**BT_1161 (Aminopeptidase) in Bacteroides thetaiotaomicron**

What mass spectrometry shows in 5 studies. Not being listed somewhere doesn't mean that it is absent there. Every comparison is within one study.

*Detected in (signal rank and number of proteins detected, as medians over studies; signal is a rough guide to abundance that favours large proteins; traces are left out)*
* cultured cells (Bacteroides thetaiotaomicron with Agathobacter rectalis) [no. 810 of 2000 (1 study)]
* cultured cells [no. 850 of 1900 (4 studies, 560 to 1200)]

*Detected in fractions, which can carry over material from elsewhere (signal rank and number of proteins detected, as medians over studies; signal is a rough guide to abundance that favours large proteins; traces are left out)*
* cultured cells, membranes [no. 920 of 3200 (1 study)]

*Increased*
* egg-white protein vs glucose as sole carbon source, in Bacteroides thetaiotaomicron VPI-5482 cultures in minimal medium: 2.1-fold (n=3)
* mucin vs glucose as sole carbon source, in Bacteroides thetaiotaomicron VPI-5482 cultures in minimal medium: 1.9-fold (n=3)
* soy protein vs glucose as sole carbon source, in Bacteroides thetaiotaomicron VPI-5482 cultures in minimal medium: 1.8-fold (n=3)

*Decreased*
* BT1221 (G6PDH) deletion vs wild type, in whole cells of Bacteroides thetaiotaomicron VPI-5482: 1.9-fold (n=6)